## AHL10 (AT-hook motif nuclear-localized protein 10) in Arabidopsis thaliana [O22812]

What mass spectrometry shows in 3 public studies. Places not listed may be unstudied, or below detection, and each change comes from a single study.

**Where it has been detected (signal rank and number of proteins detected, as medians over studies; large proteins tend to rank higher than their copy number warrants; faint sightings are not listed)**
whole plant	#6700 of 10000 (1 study)

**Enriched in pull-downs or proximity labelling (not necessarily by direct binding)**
histone H2B-TurboID pull-down vs nuclear TurboID-YFP control — biotin-labelled streptavidin pull-downs from transgenic Arabidopsis thaliana seedlings expressing nuclear TurboID-YFP — 2.5× (n=3)

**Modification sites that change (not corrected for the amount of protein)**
S317 phosphorylation (O22812): phosphate vs phosphate-starved — Arabidopsis thaliana suspension cell cultures — 3.3× higher (n=4)
T306 phosphorylation (O22812): phosphate vs phosphate-starved — Arabidopsis thaliana suspension cell cultures — 3.3× higher (n=4)